NDUFA5, NADH dehydrogenase [ubiquinone] 1 alpha subcomplex subunit 5 in Bos taurus

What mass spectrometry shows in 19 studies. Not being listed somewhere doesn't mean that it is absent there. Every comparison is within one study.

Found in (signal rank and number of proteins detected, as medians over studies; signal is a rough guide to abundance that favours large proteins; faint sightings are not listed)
• sperm  #530 of 1700 (3 studies, 290 to 810)
• embryo  #550 of 1700 (1 study)
• longissimus thoracis muscle  #380 of 600 (1 study)
• cerebral cortex  #540 of 1200 (1 study)
• skeletal muscle  #480 of 940 (1 study)
• granulosa cells  #1100 of 4100 (1 study)
• testis  #1200 of 4400 (1 study)
• 8-12 cell embryo  #740 of 1600 (1 study)
• 4-6 cell embryo  #790 of 1600 (1 study)
• rumen epithelium  #1100 of 3000 (1 study)
• blastocyst  #1000 of 2200 (2 studies, 940 to 1100)
• kidney  #1900 of 5200 (1 study)
• anterior pituitary  #1700 of 3800 (1 study)
• cumulus cells  #1500 of 2100 (1 study)
• arcuate nucleus  #2600 of 4300 (1 study)

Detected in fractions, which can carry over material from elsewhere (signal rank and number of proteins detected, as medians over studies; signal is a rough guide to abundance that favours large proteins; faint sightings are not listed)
• heart, mitochondria  #20 of 3500 (1 study)
• retinal rod outer segment discs, membranes  #96 of 380 (1 study)
• rod outer segments, membranes  #800 of 2900 (1 study)